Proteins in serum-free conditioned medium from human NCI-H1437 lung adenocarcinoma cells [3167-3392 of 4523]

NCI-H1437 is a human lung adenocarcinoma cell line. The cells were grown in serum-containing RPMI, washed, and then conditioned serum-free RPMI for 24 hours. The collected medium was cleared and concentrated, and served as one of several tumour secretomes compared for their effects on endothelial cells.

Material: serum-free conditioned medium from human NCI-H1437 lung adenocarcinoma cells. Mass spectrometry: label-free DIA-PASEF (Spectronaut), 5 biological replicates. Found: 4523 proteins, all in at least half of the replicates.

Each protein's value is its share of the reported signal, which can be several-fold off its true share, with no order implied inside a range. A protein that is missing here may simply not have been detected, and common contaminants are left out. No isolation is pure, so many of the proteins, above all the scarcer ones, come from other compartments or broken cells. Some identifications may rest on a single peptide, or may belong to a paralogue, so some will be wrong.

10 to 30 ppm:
{"gene": "AAK1", "protein id": "Q2M2I8", "description": "AP2-associated protein kinase 1", "usual location": "cell membrane and membrane"}
{"gene": "AASS", "protein id": "Q9UDR5", "description": "Alpha-aminoadipic semialdehyde synthase, mitochondrial", "usual location": "mitochondrion"}
{"gene": "ADIRF", "protein id": "Q15847", "description": "Adipogenesis regulatory factor", "usual location": "nucleus"}
{"gene": "ADPGK", "protein id": "Q9BRR6", "description": "ADP-dependent glucokinase", "usual location": "secreted"}
{"gene": "AIDA", "protein id": "Q96BJ3", "description": "Axin interactor, dorsalization-associated protein", "usual location": ""}
{"gene": "AKAP12", "protein id": "Q02952", "description": "A-kinase anchor protein 12", "usual location": "cytoplasm and cell cortex"}
{"gene": "AKR7A3", "protein id": "O95154", "description": "Aldo-keto reductase family 7 member A3", "usual location": "cytoplasm"}
{"gene": "ALDH16A1", "protein id": "Q8IZ83", "description": "Aldehyde dehydrogenase family 16 member A1", "usual location": ""}
{"gene": "ALDH5A1", "protein id": "P51649", "description": "Succinate-semialdehyde dehydrogenase, mitochondrial", "usual location": "mitochondrion"}
{"gene": "ANKHD1", "protein id": "Q8IWZ3", "description": "Ankyrin repeat and KH domain-containing protein 1", "usual location": "cytoplasm"}
{"gene": "ANXA8L1", "protein id": "Q5VT79", "description": "Annexin A8-like protein 1", "usual location": ""}
{"gene": "AP1G2", "protein id": "O75843", "description": "AP-1 complex subunit gamma-like 2", "usual location": "Golgi and cytoplasmic vesicle membrane"}
{"gene": "AP2S1", "protein id": "P53680", "description": "AP-2 complex subunit sigma", "usual location": "cell membrane and membrane"}
{"gene": "AP3S1", "protein id": "Q92572", "description": "AP-3 complex subunit sigma-1", "usual location": "Golgi and cytoplasmic vesicle membrane"}
{"gene": "ARHGAP35", "protein id": "Q9NRY4", "description": "Rho GTPase-activating protein 35", "usual location": "cytoplasm and cytoskeleton"}
{"gene": "ARHGAP5", "protein id": "Q13017", "description": "Rho GTPase-activating protein 5", "usual location": "cytoplasm and cell membrane"}
{"gene": "ARHGEF5", "protein id": "Q12774", "description": "Rho guanine nucleotide exchange factor 5", "usual location": "cytoplasm and nucleus"}
{"gene": "ARSB", "protein id": "P15848", "description": "Arylsulfatase B", "usual location": "lysosome and cell surface"}
{"gene": "ATP5IF1", "protein id": "Q9UII2", "description": "ATPase inhibitor, mitochondrial", "usual location": "mitochondrion"}
{"gene": "ATP6V1D", "protein id": "Q9Y5K8", "description": "V-type proton ATPase subunit D", "usual location": "membrane and cytoplasmic vesicle"}
{"gene": "ATR", "protein id": "Q13535", "description": "Serine/threonine-protein kinase ATR", "usual location": "nucleus and chromosome"}
{"gene": "ATXN3", "protein id": "P54252", "description": "Ataxin-3", "usual location": "nucleus and lysosome"}
{"gene": "BAG1", "protein id": "Q99933", "description": "BAG family molecular chaperone regulator 1", "usual location": "nucleus and cytoplasm"}
{"gene": "BCAM", "protein id": "P50895", "description": "Basal cell adhesion molecule", "usual location": "cell membrane"}
{"gene": "BCL9L", "protein id": "Q86UU0", "description": "B-cell CLL/lymphoma 9-like protein", "usual location": "nucleus"}
{"gene": "BGN", "protein id": "P21810", "description": "Biglycan", "usual location": "secreted and extracellular space"}
{"gene": "BOC", "protein id": "Q9BWV1", "description": "Brother of CDO", "usual location": "cell membrane"}
{"gene": "BOLA3", "protein id": "Q53S33", "description": "BolA-like protein 3", "usual location": "mitochondrion"}
{"gene": "BRD4", "protein id": "O60885", "description": "Bromodomain-containing protein 4", "usual location": "nucleus and chromosome"}
{"gene": "C1QTNF1", "protein id": "Q9BXJ1", "description": "Complement C1q tumor necrosis factor-related protein 1", "usual location": "secreted"}
{"gene": "C1R", "protein id": "P00736", "description": "Complement C1r subcomponent", "usual location": "secreted and cell surface"}
{"gene": "C5orf22", "protein id": "Q49AR2", "description": "UPF0489 protein C5orf22", "usual location": ""}
{"gene": "CAMK2D", "protein id": "Q13557", "description": "Calcium/calmodulin-dependent protein kinase type II subunit delta", "usual location": "cell membrane and sarcolemma"}
{"gene": "CBX5", "protein id": "P45973", "description": "Chromobox protein homolog 5", "usual location": "nucleus and chromosome"}
{"gene": "CCDC50", "protein id": "Q8IVM0", "description": "Coiled-coil domain-containing protein 50", "usual location": "cytoplasm"}
{"gene": "CCDC9", "protein id": "Q9Y3X0", "description": "Coiled-coil domain-containing protein 9", "usual location": ""}
{"gene": "CCNB1", "protein id": "P14635", "description": "G2/mitotic-specific cyclin-B1", "usual location": "cytoplasm and nucleus"}
{"gene": "CCZ1B/CCZ1", "protein id": "P86790", "description": "Vacuolar fusion protein CCZ1 homolog B", "usual location": "lysosome"}
{"gene": "CD320", "protein id": "Q9NPF0", "description": "CD320 antigen", "usual location": "cell membrane"}
{"gene": "CDC42SE2", "protein id": "Q9NRR3", "description": "CDC42 small effector protein 2", "usual location": "cytoplasm and cytoskeleton"}
{"gene": "CEACAM5", "protein id": "P06731", "description": "Cell adhesion molecule CEACAM5", "usual location": "cell membrane and apical cell membrane"}
{"gene": "CEP170", "protein id": "Q5SW79", "description": "Centrosomal protein of 170 kDa", "usual location": "cytoplasm and cytoskeleton"}
{"gene": "CEP170B", "protein id": "Q9Y4F5", "description": "Centrosomal protein of 170 kDa protein B", "usual location": "cytoplasm and cytoskeleton"}
{"gene": "CHAD", "protein id": "O15335", "description": "Chondroadherin", "usual location": "secreted and extracellular space"}
{"gene": "CHCHD4", "protein id": "Q8N4Q1", "description": "Mitochondrial intermembrane space import and assembly protein 40", "usual location": "mitochondrion"}
{"gene": "CHCHD5", "protein id": "Q9BSY4", "description": "Coiled-coil-helix-coiled-coil-helix domain-containing protein 5", "usual location": "mitochondrion"}
{"gene": "CHML", "protein id": "P26374", "description": "Rab proteins geranylgeranyltransferase component A 2", "usual location": "cytoplasm and cytosol"}
{"gene": "CHURC1", "protein id": "Q8WUH1", "description": "Protein Churchill", "usual location": ""}
{"gene": "CIT", "protein id": "O14578", "description": "Citron Rho-interacting kinase", "usual location": "cytoplasm"}
{"gene": "CLDN4", "protein id": "O14493", "description": "Claudin-4", "usual location": "cell junction and tight junction"}
{"gene": "CLMP", "protein id": "Q9H6B4", "description": "CXADR-like membrane protein", "usual location": "cell junction and tight junction"}
{"gene": "CLSTN3", "protein id": "Q9BQT9", "description": "Calsyntenin-3", "usual location": "postsynaptic cell membrane and endoplasmic reticulum"}
{"gene": "CNOT10", "protein id": "Q9H9A5", "description": "CCR4-NOT transcription complex subunit 10", "usual location": "cytoplasm and nucleus"}
{"gene": "CRISPLD2", "protein id": "Q9H0B8", "description": "Cysteine-rich secretory protein LCCL domain-containing 2", "usual location": "secreted"}
{"gene": "CSNK2B", "protein id": "P67870", "description": "Casein kinase II subunit beta", "usual location": "nucleus"}
{"gene": "CTBP2", "protein id": "P56545", "description": "C-terminal-binding protein 2", "usual location": "nucleus and synapse"}
{"gene": "DCTN4", "protein id": "Q9UJW0", "description": "Dynactin subunit 4", "usual location": "cytoplasm and cytoskeleton"}
{"gene": "DDX10", "protein id": "Q13206", "description": "Probable ATP-dependent RNA helicase DDX10", "usual location": "cytoplasm and nucleus"}
{"gene": "DDX18", "protein id": "Q9NVP1", "description": "ATP-dependent RNA helicase DDX18", "usual location": "nucleus and nucleolus"}
{"gene": "DHRS7", "protein id": "Q9Y394", "description": "Dehydrogenase/reductase SDR family member 7", "usual location": "endoplasmic reticulum"}
{"gene": "DHX36", "protein id": "Q9H2U1", "description": "ATP-dependent DNA/RNA helicase DHX36", "usual location": "nucleus and cytoplasm"}
{"gene": "DOCK5", "protein id": "Q9H7D0", "description": "Dedicator of cytokinesis protein 5", "usual location": "cytoplasm and cell membrane"}
{"gene": "EEA1", "protein id": "Q15075", "description": "Early endosome antigen 1", "usual location": "cytoplasm and early endosome membrane"}
{"gene": "EHBP1L1", "protein id": "Q8N3D4", "description": "EH domain-binding protein 1-like protein 1", "usual location": "endosome"}
{"gene": "ELP2", "protein id": "Q6IA86", "description": "Elongator complex protein 2", "usual location": "cytoplasm and nucleus"}
{"gene": "ENTPD6", "protein id": "O75354", "description": "Ectonucleoside triphosphate diphosphohydrolase 6", "usual location": "Golgi and secreted"}
{"gene": "EPB41", "protein id": "P11171", "description": "Protein 4.1", "usual location": "cytoplasm and cytoskeleton"}
{"gene": "EPHB2", "protein id": "P29323", "description": "Ephrin type-B receptor 2", "usual location": "cell membrane and cell projection"}
{"gene": "ERC1", "protein id": "Q8IUD2", "description": "ELKS/Rab6-interacting/CAST family member 1", "usual location": "cytoplasm and cytoskeleton"}
{"gene": "ESYT2", "protein id": "A0FGR8", "description": "Extended synaptotagmin-2", "usual location": "cell membrane and endoplasmic reticulum"}
{"gene": "EXOC7", "protein id": "Q9UPT5", "description": "Exocyst complex component 7", "usual location": "cytoplasm and cytosol"}
{"gene": "FBLN2", "protein id": "P98095", "description": "Fibulin-2", "usual location": "secreted and extracellular space"}
{"gene": "FBXL18", "protein id": "Q96ME1", "description": "F-box/LRR-repeat protein 18", "usual location": ""}
{"gene": "FECH", "protein id": "P22830", "description": "Ferrochelatase, mitochondrial", "usual location": "mitochondrion"}
{"gene": "FGFR1", "protein id": "P11362", "description": "Fibroblast growth factor receptor 1", "usual location": "cell membrane and nucleus"}
{"gene": "FGL1", "protein id": "Q08830", "description": "Fibrinogen-like protein 1", "usual location": "secreted"}
{"gene": "FKBP5", "protein id": "Q13451", "description": "Peptidyl-prolyl cis-trans isomerase FKBP5", "usual location": "cytoplasm and nucleus"}
{"gene": "FKRP", "protein id": "Q9H9S5", "description": "Ribitol 5-phosphate transferase FKRP", "usual location": "Golgi and secreted"}
{"gene": "FMR1", "protein id": "Q06787", "description": "Fragile X messenger ribonucleoprotein 1", "usual location": "cytoplasm and cytoplasmic ribonucleoprotein granule"}
{"gene": "FN3K", "protein id": "Q9H479", "description": "Fructosamine-3-kinase", "usual location": ""}
{"gene": "GABARAPL1", "protein id": "Q9H0R8", "description": "Gamma-aminobutyric acid receptor-associated protein-like 1", "usual location": "cytoplasmic vesicle and autophagosome"}
{"gene": "GALK2", "protein id": "Q01415", "description": "N-acetylgalactosamine kinase", "usual location": ""}
{"gene": "GATAD1", "protein id": "Q8WUU5", "description": "GATA zinc finger domain-containing protein 1", "usual location": "nucleus"}
{"gene": "GID8", "protein id": "Q9NWU2", "description": "Glucose-induced degradation protein 8 homolog", "usual location": "cytoplasm and nucleus"}
{"gene": "GLS", "protein id": "O94925", "description": "Glutaminase kidney isoform, mitochondrial", "usual location": "mitochondrion and cytoplasm"}
{"gene": "GMNN", "protein id": "O75496", "description": "Geminin", "usual location": "cytoplasm and nucleus"}
{"gene": "GNG10", "protein id": "P50151", "description": "Guanine nucleotide-binding protein G(I)/G(S)/G(O) subunit gamma-10", "usual location": "cell membrane"}
{"gene": "GNL1", "protein id": "P36915", "description": "Guanine nucleotide-binding protein-like 1", "usual location": ""}
{"gene": "GRIPAP1", "protein id": "Q4V328", "description": "GRIP1-associated protein 1", "usual location": "early endosome membrane and recycling endosome membrane"}
{"gene": "GSTT1", "protein id": "P30711", "description": "Glutathione S-transferase theta-1", "usual location": "cytoplasm"}
{"gene": "H6PD", "protein id": "O95479", "description": "GDH/6PGL endoplasmic bifunctional protein", "usual location": "endoplasmic reticulum"}
{"gene": "HEATR1", "protein id": "Q9H583", "description": "HEAT repeat-containing protein 1", "usual location": "nucleus and nucleolus"}
{"gene": "HSDL2", "protein id": "Q6YN16", "description": "Hydroxysteroid dehydrogenase-like protein 2", "usual location": "peroxisome and mitochondrion"}
{"gene": "ICAM1", "protein id": "P05362", "description": "Intercellular adhesion molecule 1", "usual location": "membrane"}
{"gene": "IDS", "protein id": "P22304", "description": "Iduronate 2-sulfatase", "usual location": "lysosome"}
{"gene": "IFITM3", "protein id": "Q01628", "description": "Interferon-induced transmembrane protein 3", "usual location": "cell membrane and late endosome membrane"}
{"gene": "INTS3", "protein id": "Q68E01", "description": "Integrator complex subunit 3", "usual location": "nucleus and cytoplasm"}
{"gene": "IPO11", "protein id": "Q9UI26", "description": "Importin-11", "usual location": "cytoplasm and nucleus"}
{"gene": "ISCA1", "protein id": "Q9BUE6", "description": "Iron-sulfur cluster assembly 1 homolog, mitochondrial", "usual location": "mitochondrion"}
{"gene": "ITSN1", "protein id": "Q15811", "description": "Intersectin-1", "usual location": "endomembrane system and synapse"}
{"gene": "KIF1B", "protein id": "O60333", "description": "Kinesin-like protein KIF1B", "usual location": "cytoplasm and cytoskeleton"}
{"gene": "KIRREL1", "protein id": "Q96J84", "description": "Kin of IRRE-like protein 1", "usual location": "cell membrane"}
{"gene": "KNSTRN", "protein id": "Q9Y448", "description": "Small kinetochore-associated protein", "usual location": "nucleus and chromosome"}
{"gene": "LAMTOR1", "protein id": "Q6IAA8", "description": "Ragulator complex protein LAMTOR1", "usual location": "lysosome and late endosome membrane"}
{"gene": "LAMTOR5", "protein id": "O43504", "description": "Ragulator complex protein LAMTOR5", "usual location": "lysosome and cytoplasm"}
{"gene": "LARP4", "protein id": "Q71RC2", "description": "La-related protein 4", "usual location": "cytoplasm and stress granule"}
{"gene": "LLPH", "protein id": "Q9BRT6", "description": "Protein LLP homolog", "usual location": "nucleus and nucleolus"}
{"gene": "LMAN1", "protein id": "P49257", "description": "Protein ERGIC-53", "usual location": "endoplasmic reticulum and Golgi"}
{"gene": "LUC7L3", "protein id": "O95232", "description": "Luc7-like protein 3", "usual location": "nucleus"}
{"gene": "LY96", "protein id": "Q9Y6Y9", "description": "Lymphocyte antigen 96", "usual location": "secreted and extracellular space"}
{"gene": "LYN", "protein id": "P07948", "description": "Tyrosine-protein kinase Lyn", "usual location": "cell membrane and nucleus"}
{"gene": "MAP2K3", "protein id": "P46734", "description": "Dual specificity mitogen-activated protein kinase kinase 3", "usual location": ""}
{"gene": "MAP3K20", "protein id": "Q9NYL2", "description": "Mitogen-activated protein kinase kinase kinase 20", "usual location": "cytoplasm and nucleus"}
{"gene": "MAP7D3", "protein id": "Q8IWC1", "description": "MAP7 domain-containing protein 3", "usual location": "cytoplasm and cytoskeleton"}
{"gene": "MAVS", "protein id": "Q7Z434", "description": "Mitochondrial antiviral-signaling protein", "usual location": "mitochondrion and peroxisome"}
{"gene": "METTL3", "protein id": "Q86U44", "description": "N(6)-adenosine-methyltransferase catalytic subunit METTL3", "usual location": "nucleus and cytoplasm"}
{"gene": "MLKL", "protein id": "Q8NB16", "description": "Mixed lineage kinase domain-like protein", "usual location": "cytoplasm and cell membrane"}
{"gene": "MLST8", "protein id": "Q9BVC4", "description": "Target of rapamycin complex subunit LST8", "usual location": "lysosome and cytoplasm"}
{"gene": "MORF4L1", "protein id": "Q9UBU8", "description": "Mortality factor 4-like protein 1", "usual location": "nucleus"}
{"gene": "MPHOSPH8", "protein id": "Q99549", "description": "M-phase phosphoprotein 8", "usual location": "nucleus and chromosome"}
{"gene": "MRFAP1", "protein id": "Q9Y605", "description": "MORF4 family-associated protein 1", "usual location": "nucleus and cytoplasm"}
{"gene": "MRPL1", "protein id": "Q9BYD6", "description": "Large ribosomal subunit protein uL1m", "usual location": "mitochondrion"}
{"gene": "MRPS11", "protein id": "P82912", "description": "Small ribosomal subunit protein uS11m", "usual location": "mitochondrion"}
{"gene": "MRPS22", "protein id": "P82650", "description": "Small ribosomal subunit protein mS22", "usual location": "mitochondrion"}
{"gene": "MSRA", "protein id": "Q9UJ68", "description": "Mitochondrial peptide methionine sulfoxide reductase", "usual location": "mitochondrion and cytoplasm"}
{"gene": "MYO1E", "protein id": "Q12965", "description": "Unconventional myosin-Ie", "usual location": "cytoplasm and cytoskeleton"}
{"gene": "MYO7B", "protein id": "Q6PIF6", "description": "Unconventional myosin-VIIb", "usual location": "cytoplasm and cytoskeleton"}
{"gene": "NCS1", "protein id": "P62166", "description": "Neuronal calcium sensor 1", "usual location": "Golgi and postsynaptic density"}
{"gene": "NDRG3", "protein id": "Q9UGV2", "description": "Protein NDRG3", "usual location": ""}
{"gene": "NDST1", "protein id": "P52848", "description": "Bifunctional heparan sulfate N-deacetylase/N-sulfotransferase 1", "usual location": "Golgi"}
{"gene": "NEDD4", "protein id": "P46934", "description": "E3 ubiquitin-protein ligase NEDD4", "usual location": "cytoplasm and nucleus"}
{"gene": "NFKBIB", "protein id": "Q15653", "description": "NF-kappa-B inhibitor beta", "usual location": "cytoplasm and nucleus"}
{"gene": "NIPSNAP3A", "protein id": "Q9UFN0", "description": "Protein NipSnap homolog 3A", "usual location": "cytoplasm and cytosol"}
{"gene": "NUBP2", "protein id": "Q9Y5Y2", "description": "Cytosolic Fe-S cluster assembly factor NUBP2", "usual location": "nucleus and cytoplasm"}
{"gene": "NUP107", "protein id": "P57740", "description": "Nuclear pore complex protein Nup107", "usual location": "nucleus and nuclear pore complex"}
{"gene": "NUSAP1", "protein id": "Q9BXS6", "description": "Nucleolar and spindle-associated protein 1", "usual location": "cytoplasm and nucleus"}
{"gene": "NXPE3", "protein id": "Q969Y0", "description": "NXPE family member 3", "usual location": "secreted"}
{"gene": "OAS3", "protein id": "Q9Y6K5", "description": "2'-5'-oligoadenylate synthase 3", "usual location": "cytoplasm and nucleus"}
{"gene": "OCLN", "protein id": "Q16625", "description": "Occludin", "usual location": "cell membrane and cell junction"}
{"gene": "OGFOD3", "protein id": "Q6PK18", "description": "2-oxoglutarate and iron-dependent oxygenase domain-containing protein 3", "usual location": "membrane"}
{"gene": "OLFML2A", "protein id": "Q68BL7", "description": "Olfactomedin-like protein 2A", "usual location": "secreted"}
{"gene": "ORC2", "protein id": "Q13416", "description": "Origin recognition complex subunit 2", "usual location": "nucleus"}
{"gene": "OSBPL8", "protein id": "Q9BZF1", "description": "Oxysterol-binding protein-related protein 8", "usual location": "endoplasmic reticulum and nucleus"}
{"gene": "PAK4", "protein id": "O96013", "description": "Serine/threonine-protein kinase PAK 4", "usual location": "cytoplasm"}
{"gene": "PALS2", "protein id": "Q9NZW5", "description": "Protein PALS2", "usual location": "membrane"}
{"gene": "PARP4", "protein id": "Q9UKK3", "description": "Protein mono-ADP-ribosyltransferase PARP4", "usual location": "cytoplasm and nucleus"}
{"gene": "PCDH9", "protein id": "Q9HC56", "description": "Protocadherin-9", "usual location": "cell membrane"}
{"gene": "PDE4B", "protein id": "Q07343", "description": "3',5'-cyclic-AMP phosphodiesterase 4B", "usual location": "cytoplasm and cell membrane"}
{"gene": "PEA15", "protein id": "Q15121", "description": "Astrocytic phosphoprotein PEA-15", "usual location": "cytoplasm"}
{"gene": "PEF1", "protein id": "Q9UBV8", "description": "Peflin", "usual location": "cytoplasm and endoplasmic reticulum"}
{"gene": "PHACTR4", "protein id": "Q8IZ21", "description": "Phosphatase and actin regulator 4", "usual location": "cytoplasm and cell projection"}
{"gene": "PLD3", "protein id": "Q8IV08", "description": "5'-3' exonuclease PLD3", "usual location": "endoplasmic reticulum and lysosome"}
{"gene": "POLR1D", "protein id": "P0DPB6", "description": "DNA-directed RNA polymerases I and III subunit RPAC2", "usual location": "nucleus and nucleolus"}
{"gene": "POLR2A", "protein id": "P24928", "description": "DNA-directed RNA polymerase II subunit RPB1", "usual location": "nucleus and cytoplasm"}
{"gene": "POLR2B", "protein id": "P30876", "description": "DNA-directed RNA polymerase II subunit RPB2", "usual location": "nucleus"}
{"gene": "POLR2D", "protein id": "O15514", "description": "DNA-directed RNA polymerase II subunit RPB4", "usual location": "nucleus"}
{"gene": "POLR3F", "protein id": "Q9H1D9", "description": "DNA-directed RNA polymerase III subunit RPC6", "usual location": "nucleus"}
{"gene": "POMGNT1", "protein id": "Q8WZA1", "description": "Protein O-linked-mannose beta-1,2-N-acetylglucosaminyltransferase 1", "usual location": "Golgi"}
{"gene": "PRKRA", "protein id": "O75569", "description": "Interferon-inducible double-stranded RNA-dependent protein kinase activator A", "usual location": "cytoplasm and perinuclear region"}
{"gene": "PRP4K", "protein id": "Q13523", "description": "Serine/threonine-protein kinase PRP4 homolog", "usual location": "nucleus and chromosome"}
{"gene": "PRPF40A", "protein id": "O75400", "description": "Pre-mRNA-processing factor 40 homolog A", "usual location": "nucleus"}
{"gene": "PTGES2", "protein id": "Q9H7Z7", "description": "Prostaglandin E synthase 2", "usual location": "Golgi and cytoplasm"}
{"gene": "PXN", "protein id": "P49023", "description": "Paxillin", "usual location": "cytoplasm and cytoskeleton"}
{"gene": "QRICH1", "protein id": "Q2TAL8", "description": "Transcriptional regulator QRICH1", "usual location": "nucleus and cytoplasm"}
{"gene": "RAB8A", "protein id": "P61006", "description": "Ras-related protein Rab-8A", "usual location": "cell membrane and Golgi"}
{"gene": "RB1", "protein id": "P06400", "description": "Retinoblastoma-associated protein", "usual location": "nucleus and cytoplasm"}
{"gene": "RBCK1", "protein id": "Q9BYM8", "description": "RanBP-type and C3HC4-type zinc finger-containing protein 1", "usual location": ""}
{"gene": "RBM28", "protein id": "Q9NW13", "description": "RNA-binding protein 28", "usual location": "nucleus and nucleolus"}
{"gene": "RBMS1", "protein id": "P29558", "description": "RNA-binding motif, single-stranded-interacting protein 1", "usual location": "nucleus"}
{"gene": "REPS1", "protein id": "Q96D71", "description": "RalBP1-associated Eps domain-containing protein 1", "usual location": "membrane and clathrin-coated pit"}
{"gene": "RFC4", "protein id": "P35249", "description": "Replication factor C subunit 4", "usual location": "nucleus"}
{"gene": "RIC8A", "protein id": "Q9NPQ8", "description": "Chaperone Ric-8A", "usual location": "cytoplasm and cell cortex"}
{"gene": "RIOX2", "protein id": "Q8IUF8", "description": "Ribosomal oxygenase 2", "usual location": "nucleus and nucleolus"}
{"gene": "RNF20", "protein id": "Q5VTR2", "description": "E3 ubiquitin-protein ligase BRE1A", "usual location": "nucleus"}
{"gene": "RPA3", "protein id": "P35244", "description": "Replication protein A 14 kDa subunit", "usual location": "nucleus"}
{"gene": "RPP30", "protein id": "P78346", "description": "Ribonuclease P protein subunit p30", "usual location": "nucleus and nucleolus"}
{"gene": "RPRD1A", "protein id": "Q96P16", "description": "Regulation of nuclear pre-mRNA domain-containing protein 1A", "usual location": "nucleus"}
{"gene": "RPS27A", "protein id": "P62979", "description": "Ubiquitin-ribosomal protein eS31 fusion protein", "usual location": "cytoplasm and nucleus"}
{"gene": "RUFY1", "protein id": "Q96T51", "description": "RUN and FYVE domain-containing protein 1", "usual location": "early endosome membrane"}
{"gene": "SCAMP4", "protein id": "Q969E2", "description": "Secretory carrier-associated membrane protein 4", "usual location": "membrane"}
{"gene": "SEMA7A", "protein id": "O75326", "description": "Semaphorin-7A", "usual location": "cell membrane"}
{"gene": "SERPINI1", "protein id": "Q99574", "description": "Neuroserpin", "usual location": "secreted and cytoplasmic vesicle"}
{"gene": "SH3GLB1", "protein id": "Q9Y371", "description": "Endophilin-B1", "usual location": "cytoplasm and Golgi"}
{"gene": "SIRT1", "protein id": "Q96EB6", "description": "NAD-dependent protein deacetylase sirtuin-1", "usual location": "nucleus and pml body"}
{"gene": "SLC30A1", "protein id": "Q9Y6M5", "description": "Proton-coupled zinc antiporter SLC30A1", "usual location": "cell membrane and basolateral cell membrane"}
{"gene": "SLC38A2", "protein id": "Q96QD8", "description": "Sodium-coupled neutral amino acid symporter 2", "usual location": "cell membrane"}
{"gene": "SMAP", "protein id": "O00193", "description": "Small acidic protein", "usual location": ""}
{"gene": "SMARCA1", "protein id": "P28370", "description": "SWI/SNF-related matrix-associated actin-dependent regulator of chromatin subfamily A member 1", "usual location": "nucleus and chromosome"}
{"gene": "SNX15", "protein id": "Q9NRS6", "description": "Sorting nexin-15", "usual location": "cytoplasm and membrane"}
{"gene": "SP9", "protein id": "P0CG40", "description": "Transcription factor Sp9", "usual location": "nucleus"}
{"gene": "SPART", "protein id": "Q8N0X7", "description": "Spartin", "usual location": "cytoplasm and midbody"}
{"gene": "SPTBN2", "protein id": "O15020", "description": "Spectrin beta chain, non-erythrocytic 2", "usual location": "cytoplasm and cytoskeleton"}
{"gene": "STAT2", "protein id": "P52630", "description": "Signal transducer and activator of transcription 2", "usual location": "cytoplasm and nucleus"}
{"gene": "STAT3", "protein id": "P40763", "description": "Signal transducer and activator of transcription 3", "usual location": "cytoplasm and nucleus"}
{"gene": "STAU1", "protein id": "O95793", "description": "Double-stranded RNA-binding protein Staufen homolog 1", "usual location": "cytoplasm and rough endoplasmic reticulum"}
{"gene": "STOML2", "protein id": "Q9UJZ1", "description": "Stomatin-like protein 2, mitochondrial", "usual location": "cell membrane and mitochondrion"}
{"gene": "STX5", "protein id": "Q13190", "description": "Syntaxin-5", "usual location": "endoplasmic reticulum and Golgi"}
{"gene": "STX6", "protein id": "O43752", "description": "Syntaxin-6", "usual location": "Golgi and recycling endosome membrane"}
{"gene": "SYMPK", "protein id": "Q92797", "description": "Symplekin", "usual location": "cytoplasm and cytoskeleton"}
{"gene": "TACC3", "protein id": "Q9Y6A5", "description": "Transforming acidic coiled-coil-containing protein 3", "usual location": "cytoplasm and cytoskeleton"}
{"gene": "TBC1D10A", "protein id": "Q9BXI6", "description": "TBC1 domain family member 10A", "usual location": "cell projection and microvillus"}
{"gene": "TERF2IP", "protein id": "Q9NYB0", "description": "Telomeric repeat-binding factor 2-interacting protein 1", "usual location": "nucleus and cytoplasm"}
{"gene": "THOC1", "protein id": "Q96FV9", "description": "THO complex subunit 1", "usual location": "nucleus and nucleoplasm"}
{"gene": "THOC5", "protein id": "Q13769", "description": "THO complex subunit 5", "usual location": "nucleus and cytoplasm"}
{"gene": "THTPA", "protein id": "Q9BU02", "description": "Thiamine-triphosphatase", "usual location": "cytoplasm"}
{"gene": "TPST1", "protein id": "O60507", "description": "Protein-tyrosine sulfotransferase 1", "usual location": "Golgi"}
{"gene": "TRIO", "protein id": "O75962", "description": "Triple functional domain protein", "usual location": "cytoplasm and cell projection"}
{"gene": "TWF2", "protein id": "Q6IBS0", "description": "Twinfilin-2", "usual location": "cytoplasm and cytoskeleton"}
{"gene": "TXLNG", "protein id": "Q9NUQ3", "description": "Gamma-taxilin", "usual location": "nucleus and cytoplasm"}
{"gene": "UBR7", "protein id": "Q8N806", "description": "Putative E3 ubiquitin-protein ligase UBR7", "usual location": ""}
{"gene": "UBXN4", "protein id": "Q92575", "description": "UBX domain-containing protein 4", "usual location": "endoplasmic reticulum and nucleus"}
{"gene": "VDAC1", "protein id": "P21796", "description": "Non-selective voltage-gated ion channel VDAC1", "usual location": "mitochondrion and cell membrane"}
{"gene": "VDAC2", "protein id": "P45880", "description": "Non-selective voltage-gated ion channel VDAC2", "usual location": "mitochondrion and membrane"}
{"gene": "VDAC3", "protein id": "Q9Y277", "description": "Non-selective voltage-gated ion channel VDAC3", "usual location": "mitochondrion and membrane"}
{"gene": "VPS16", "protein id": "Q9H269", "description": "Vacuolar protein sorting-associated protein 16 homolog", "usual location": "late endosome membrane and lysosome"}
{"gene": "VRK1", "protein id": "Q99986", "description": "Serine/threonine-protein kinase VRK1", "usual location": "nucleus and cytoplasm"}
{"gene": "VTI1A", "protein id": "Q96AJ9", "description": "Vesicle transport through interaction with t-SNAREs homolog 1A", "usual location": "cytoplasmic vesicle and Golgi"}
{"gene": "WASHC5", "protein id": "Q12768", "description": "WASH complex subunit 5", "usual location": "cytoplasm and cytosol"}
{"gene": "WDR44", "protein id": "Q5JSH3", "description": "WD repeat-containing protein 44", "usual location": "cytoplasm and cytosol"}
{"gene": "WDR82", "protein id": "Q6UXN9", "description": "WD repeat-containing protein 82", "usual location": "nucleus and chromosome"}
{"gene": "XPO4", "protein id": "Q9C0E2", "description": "Exportin-4", "usual location": "cytoplasm and nucleus"}
{"gene": "XRCC1", "protein id": "P18887", "description": "DNA repair protein XRCC1", "usual location": "nucleus and chromosome"}
{"gene": "ZC3H11A", "protein id": "O75152", "description": "Zinc finger CCCH domain-containing protein 11A", "usual location": "nucleus"}
{"gene": "ZCCHC8", "protein id": "Q6NZY4", "description": "Zinc finger CCHC domain-containing protein 8", "usual location": "nucleus and nucleoplasm"}
{"gene": "ZNF326", "protein id": "Q5BKZ1", "description": "DBIRD complex subunit ZNF326", "usual location": "nucleus"}
{"gene": "ZNF428", "protein id": "Q96B54", "description": "Zinc finger protein 428", "usual location": ""}